**alh-12 – Aldehyde dehydrogenase domain-containing protein, Caenorhabditis elegans**

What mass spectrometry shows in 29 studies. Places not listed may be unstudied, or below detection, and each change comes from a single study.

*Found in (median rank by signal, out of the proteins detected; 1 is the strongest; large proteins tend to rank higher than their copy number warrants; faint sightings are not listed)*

dauer larva | #50 of 3100 (1 study)
larva | #94 of 3300 (1 study)
whole body | #370 of 3300 (8 studies, middle half 210 to 540)
whole animal | #480 of 4700 (4 studies, 52 to 600)
young adult | #440 of 3000 (4 studies, 300 to 650)
gonad | #420 of 2500 (1 study)
whole organism | #550 of 3800 (7 studies, 240 to 1700)
adult worm | #490 of 2100 (1 study)
L4 larva | #450 of 1700 (1 study)
intestine | #580 of 2100 (1 study)
whole worm | #710 of 1400 (1 study)

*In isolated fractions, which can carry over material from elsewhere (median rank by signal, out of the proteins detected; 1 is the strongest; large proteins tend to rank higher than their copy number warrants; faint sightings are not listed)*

whole-animal lysate, soluble fraction | #280 of 4000 (1 study)
whole animal, insoluble fraction | #520 of 3900 (1 study)

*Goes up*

added Sip1 vs no added chaperone, in insoluble fraction of lysate from non-synchronized hsp-17 deletion Caenorhabditis elegans heated at 37 °C: 3.1× (n=4)
daf-2(e1370) vs wild type, both at day 15 of adulthood, in whole adult C. elegans worms: 2.4× (n=4)

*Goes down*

adult day 10 vs adult day 1, in single whole adult Caenorhabditis elegans worms: 3.1× (n=10)
adult day 10 vs adult day 5, in single whole adult Caenorhabditis elegans worms: 3.2× (n=10)
day 6 vs day 0, wild type, in insoluble protein aggregates from Caenorhabditis elegans: 3.4× (n=3)
day 15 vs day 1 of adulthood, wild type, in whole adult C. elegans worms: 2.5× (n=4)
adult day 12 vs adult day 2, both control RNAi, in whole adult Caenorhabditis elegans worms fed E. coli HT115: 1.7× (n=5)
200 µg/mL silica nanoparticles vs water mock control, in whole 4-day-old adult Caenorhabditis elegans EG1285 unc-47p::GFP GABAergic reporter worms: 1.7× (n=6)

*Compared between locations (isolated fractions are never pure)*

gonad vs intestine, tissue pooled from five worms, in Caenorhabditis elegans: 1.6× lower (n=4)